## LHCA1, Chlorophyll a-b binding protein, chloroplastic, Chlamydomonas reinhardtii [Q05093]

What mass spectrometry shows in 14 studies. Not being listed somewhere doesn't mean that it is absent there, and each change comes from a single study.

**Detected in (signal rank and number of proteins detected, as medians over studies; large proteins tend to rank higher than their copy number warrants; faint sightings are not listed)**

* cultured cells — #76 of 1900 (10 studies, middle half 18 to 220)

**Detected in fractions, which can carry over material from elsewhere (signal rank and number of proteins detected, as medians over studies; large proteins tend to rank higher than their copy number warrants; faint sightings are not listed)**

* cultured cells, thylakoids — #31 of 2200 (1 study)
* cultured cells, thylakoid membranes — #24 of 1300 (1 study)
* chloroplasts, thylakoid membranes — #19 of 380 (1 study)
* thylakoids, BN-PAGE gel region — #99 of 820 (1 study)
* cultured cells, membranes — #280 of 1800 (1 study)

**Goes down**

* Chlamydomonas reinhardtii cells grown photoautotrophically in TP medium (strains CC-124, CC-125 and CC-4375 IFT46::YFP) | high light for 24 h vs normal light | 1.8x (n=12)